# TG 22:5_22:6_22:6

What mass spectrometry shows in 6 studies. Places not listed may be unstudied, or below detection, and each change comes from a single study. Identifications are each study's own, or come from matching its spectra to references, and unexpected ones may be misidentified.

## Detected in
liver (Mus musculus)	2 studies
skeletal muscle (Danio rerio)	1 study
kidney (Mus musculus)	1 study
testis (Mus musculus)	1 study
retina (Mus musculus)	1 study
blood plasma (Mus musculus)	1 study
heart (Mus musculus)	1 study

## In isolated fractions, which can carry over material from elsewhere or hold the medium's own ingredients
heart, mitochondria (Mus musculus)	1 study

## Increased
liver of chow-fed mice | hepatocyte-specific Fitm2 knockout vs floxed control | 2× (n=5)
liver of female fetuses of C57BL/6JRj mice at gestation day 17 | maternal LPS (12 h) vs vehicle | 1.5× (n=8)
liver of pregnant mice at gestational day 17 | LPS (5 h) vs vehicle | 1.5× (n=7)

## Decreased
testis of 8-10 week old male C57BL/6J mice | Fads2 knockout vs wild type | 7.6× (n=3)